Title: Gamma-aminobutyric acid receptor subunit gamma-2 (Gabrg2) in Rattus norvegicus

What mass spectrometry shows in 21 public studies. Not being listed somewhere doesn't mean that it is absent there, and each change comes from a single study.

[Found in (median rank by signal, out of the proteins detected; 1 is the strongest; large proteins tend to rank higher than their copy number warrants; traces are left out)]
brain	rank 1300 of 3200 (5 studies, 1100 to 2300)
hippocampus	rank 1900 of 4600 (8 studies, middle half 1600 to 2200)
frontal cortex	rank 2100 of 5800 (2 studies, 1600 to 2600)
cerebellum molecular layer	rank 2100 of 5100 (1 study)
neocortex	rank 1800 of 3300 (1 study)
cerebellar white matter	rank 2600 of 4900 (1 study)
medial amygdala	rank 2700 of 4500 (1 study)
lateral septum	rank 2500 of 3800 (1 study)
spinal cord	rank 3100 of 5700 (2 studies, 2300 to 4000)
medial prefrontal cortex	rank 3100 of 4500 (1 study)
cortical neurons	rank 3200 of 4700 (1 study)

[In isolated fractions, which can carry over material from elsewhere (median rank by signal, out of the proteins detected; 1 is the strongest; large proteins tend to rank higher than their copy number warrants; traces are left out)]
frontal cortex, synaptosomes	rank 1100 of 6700 (1 study)

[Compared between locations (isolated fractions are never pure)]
liver vs brain, in Rattus norvegicus: quantified only in brain (n=8, technical repeats)